Ubiquitin-like protein NEDD8 (NEDD8) in Bos taurus

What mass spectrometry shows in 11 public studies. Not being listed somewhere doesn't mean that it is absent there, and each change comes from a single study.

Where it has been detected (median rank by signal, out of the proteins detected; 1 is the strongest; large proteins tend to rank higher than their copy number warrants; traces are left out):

vitreous humor; rank 170 of 1200 (1 study)
cumulus cells; rank 550 of 2100 (1 study)
endometrial epithelial cells; rank 610 of 1700 (1 study)
blastocyst; rank 1000 of 2300 (1 study)
MDBK cells; rank 1200 of 3100 (1 study)
MDBK cells (Bos taurus with Caprine alphaherpesvirus 1); rank 1300 of 3100 (1 study)
anterior pituitary; rank 1600 of 3800 (1 study)
corpus luteum; rank 1100 of 1700 (1 study)
sperm; rank 1500 of 2500 (1 study)
granulosa cells; rank 2000 of 4100 (1 study)
kidney; rank 2400 of 5200 (1 study)
arcuate nucleus; rank 2200 of 4300 (1 study)